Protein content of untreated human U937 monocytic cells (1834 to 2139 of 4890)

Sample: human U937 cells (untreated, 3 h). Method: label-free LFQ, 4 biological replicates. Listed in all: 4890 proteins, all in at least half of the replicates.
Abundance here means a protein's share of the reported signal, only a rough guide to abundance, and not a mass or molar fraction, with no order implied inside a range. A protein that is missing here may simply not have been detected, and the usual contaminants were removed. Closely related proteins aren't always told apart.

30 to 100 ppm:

- AATF
- ABI1
- ACAP2
- ACSF2
- ACSL3
- ACY1
- ADD3
- ADPRS
- AGFG1
- AHCYL1
- ANKRD28
- ANTXR2
- ARL6IP5
- ARMT1
- ARRB1
- ASCC3
- ASH2L
- ATAD2
- ATL2
- ATP2A3
- ATP5ME
- ATP6V1H
- ATXN10
- BICD2
- BIRC6
- BMS1
- BOD1L1
- BUB1B
- CARHSP1
- CARM1
- CARS2
- CAST
- CC2D1A
- CCDC86
- CD63
- CGGBP1
- CHCHD4
- CHTOP
- CKAP2
- CLPTM1
- CMTR1
- COASY
- COPS5
- COPS7B
- COPZ1
- COX17
- COX6B1
- COX7B
- CPD
- CRKL
- CST3
- CTNNBL1
- CUTA
- DAD1
- DAP3
- DARS2
- DBR1
- DCK
- DDRGK1
- DDX41
- DDX54
- DHFR
- DHX30
- DIABLO
- DLGAP5
- DNAAF10
- DNAAF5
- DNAJB6
- DNAJC10
- DNAJC17
- DNPH1
- DOHH
- DOP1B
- DPF2
- DTYMK
- DVL3
- ECI1
- ECI2
- EFL1
- EHD4
- EIF2B1
- EIF2B3
- EIF2B4
- EIF4EBP1
- ELOA
- ELP1
- EMG1
- FAM136A
- FANCD2
- FKBP2
- FLOT2
- FOXK1
- GAA
- GAR1
- GATAD2B
- GATC
- GCDH
- GM2A
- GOLPH3
- GPALPP1
- GPATCH4
- GPKOW
- GPS1
- GRIPAP1
- GRSF1
- GSN
- GTF3C1
- GUSB
- H2AC21
- HCCS
- HDAC2
- HEBP2
- HGH1
- HGS
- HIBADH
- HIRIP3
- HOMER3
- HSPBP1
- HTT
- IDH3G
- IFI30
- IKBKG
- INF2
- INTS13
- ISG20L2
- KIAA1143
- LAIR1
- LAMP5
- LAMTOR5
- LARP4B
- LCLAT1
- LIG3
- LMO7
- LPCAT2
- LSM4
- LSM6
- LSM7
- LUZP1
- MAP1S
- MAPKAPK3
- MARCKSL1
- MBD3
- MECP2
- MED1
- MEMO1
- MEPCE
- MKRN2
- MLKL
- MMUT
- MPI
- MRE11
- MRPL37
- MRPL46
- MRPL50
- MRPS22
- MTAP
- MTX2
- MX2
- MYCBP
- NAPG
- NCOR1
- NCSTN
- NDC80
- NDE1
- NDRG3
- NDUFA5
- NDUFAF2
- NDUFS2
- NEDD8-MDP1
- NENF
- NFKB1
- NIBAN1
- NOL6
- NOP16
- NPC1
- NPLOC4
- NSUN5
- NT5DC1
- NUP160
- NUP43
- NUP88
- NVL
- OARD1
- OSGEP
- PARN
- PCID2
- PDCD10
- PFDN4
- PHF3
- PIN1
- PLAUR
- PLK1
- PNPT1
- POLDIP2
- POLE3
- POLR1D
- POLR1G
- POLR2C
- POLR2E
- POLR2H
- PPIE
- PPIL4
- PPM1B
- PPP1R10
- PRIM1
- PRIM2
- PRKCB
- PRP4K
- PSME3IP1
- PSME4
- PSMF1
- PTK2B
- PTPA
- PTPN12
- PTPN7
- PUM1
- PUS7
- RAB35
- RABEP1
- RAD21
- RAD23A
- RASSF2
- RBM12
- RBM15
- RBM34
- RBM6
- RCN1
- REEP5
- RELA
- REXO2
- RFC2
- RNASE2
- RNF2
- RNMT
- RP2
- RPL37
- RPL38
- RPL7L1
- RPRD2
- RPS6KA3
- RTN3
- SBNO1
- SCAF11
- SCD
- SCO1
- SDHB
- SEC16A
- SEL1L
- SF3B4
- SKAP2
- SLC25A1
- SLC29A1
- SLC4A1AP
- SLC4A2
- SMAP
- SORL1
- SPCS3
- SPTLC1
- SRGN
- STAT5A
- STK39
- SUMF2
- SYAP1
- SYNE3
- TASOR
- TBC1D4
- TBCD
- TMED4
- TNFAIP8
- TNFSF13B
- TNS3
- TOMM22
- TRA2A
- TRIM33
- TTC4
- TTLL12
- TUBB6
- TXNDC9
- UBE3A
- UBL5
- UBR7
- UTP15
- UTP18
- UTP3
- UTP4
- UTP6
- VAMP7
- VCPIP1
- VTA1
- WASHC2A
- WASHC4
- WDFY1
- WDHD1
- WDR18
- WDR3
- XRCC1
- YKT6
- YME1L1
- YTHDF3
- ZC3H13
- ZC3H18
- ZFP36L2
- ZMPSTE24
- ZNF280C
- ZPR1
- ZW10